# Large ribosomal subunit protein uL16z (RPL10A), Arabidopsis thaliana

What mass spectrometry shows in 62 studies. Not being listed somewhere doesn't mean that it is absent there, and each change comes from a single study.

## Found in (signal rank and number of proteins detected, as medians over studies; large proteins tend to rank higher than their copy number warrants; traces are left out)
embryo: rank 58 of 1900 (1 study)
mature pollen: rank 170 of 3700 (1 study)
root: rank 310 of 5700 (6 studies, 100 to 780)
dry seed: rank 300 of 2800 (1 study)
seedling (Arabidopsis thaliana with Actinacidiphila bryophytorum): rank 280 of 2400 (1 study)
cultured cells: rank 410 of 4700 (2 studies, 220 to 600)
whole plant: rank 400 of 4600 (5 studies, 170 to 640)
seed: rank 410 of 4600 (2 studies, 340 to 480)
seedling (Arabidopsis thaliana with Actinacidiphila cocklensis): rank 290 of 2400 (1 study)
seedling: rank 400 of 3800 (16 studies, middle half 220 to 620)
shoot: rank 460 of 4400 (5 studies, 180 to 890)
cell suspension culture: rank 510 of 4800 (1 study)
rosette: rank 380 of 2500 (5 studies, 50 to 1300)
leaf: rank 580 of 2600 (11 studies, middle half 310 to 650)

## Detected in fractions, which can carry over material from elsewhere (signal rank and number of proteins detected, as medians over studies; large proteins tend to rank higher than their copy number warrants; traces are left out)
seed, monosomes: rank 130 of 6300 (1 study)
inflorescence, nuclei-enriched extract: rank 120 of 3200 (1 study)
root, plasma membrane: rank 240 of 4800 (1 study)
cultured cells, clathrin-coated vesicles: rank 210 of 3400 (1 study)
seed, polysomes: rank 360 of 5300 (1 study)
cotyledon, soluble fraction: rank 270 of 1800 (1 study)
leaf, membranes: rank 370 of 2600 (1 study)
shoot, thylakoids: rank 520 of 2600 (1 study)
chloroplasts: rank 700 of 3700 (1 study)

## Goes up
seeds of Arabidopsis thaliana Col-0; 26 h vs 6 h after imbibition: 2.1-fold (n=3)
6-day-old Arabidopsis thaliana Col-0 seedlings; lincomycin vs untreated, in Col-0: 1.9-fold (n=3)
shoots of Arabidopsis thaliana seedlings; 48 h phosphate resupply vs continued phosphate starvation: 1.6-fold (n=4)

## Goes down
seeds of Arabidopsis thaliana Col-0; 72 h vs 48 h after imbibition: 2.5-fold (n=3)
seeds of Arabidopsis thaliana accession Cvi-0 vs seeds of Arabidopsis thaliana accession Col-0; Cvi-0 vs Col-0, imbibed seeds, monosomal fraction: 5.1-fold (n=3)
Arabidopsis thaliana Col-0 plants; nitrogen starvation vs control with nitrogen: 2.2-fold (n=4)
Arabidopsis thaliana plants; nitrogen starvation vs control with nitrogen, in atg7 knockout: 2-fold (n=4)

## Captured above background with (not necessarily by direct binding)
oligo(dT) RNA interactome capture pull-downs from leaves of mature Arabidopsis thaliana Col-0 plants; UV crosslinked vs non-crosslinked oligo(dT) capture: 2.7-fold (n=4)
anti-GFP pull-downs from leaves of adult Arabidopsis thaliana plants inoculated with Pseudomonas syringae pv. tomato DC3000 hrcC-; YFP-RH3 pull-down vs untransformed control, Pst DC3000 hrcC- inoculated: 6.8-fold (n=3)
anti-GFP pull-downs from leaves of adult Arabidopsis thaliana plants inoculated with Pseudomonas syringae pv. tomato DC3000 (HopZ1a); YFP-RH3 pull-down vs untransformed control, Pst DC3000 (HopZ1a) inoculated: 4.4-fold (n=3)
immunoprecipitates from total extracts of Arabidopsis thaliana seedlings; RPL18 pull-down vs Col-0 control: 19-fold (n=2)
immunoprecipitates from mitochondria-enriched fractions of Arabidopsis thaliana seedlings; RPL18 pull-down vs Col-0 control: quantified only in RPL18 IP (n=2)
m7GTP cap pull-downs from whole eif4e1 knockout Arabidopsis thaliana plants vs blank agarose bead pull-downs from whole eif4e1 knockout Arabidopsis thaliana plants; m7GTP cap pull-down vs blank agarose bead control, mock-inoculated: quantified only in KO mock cap (n=2)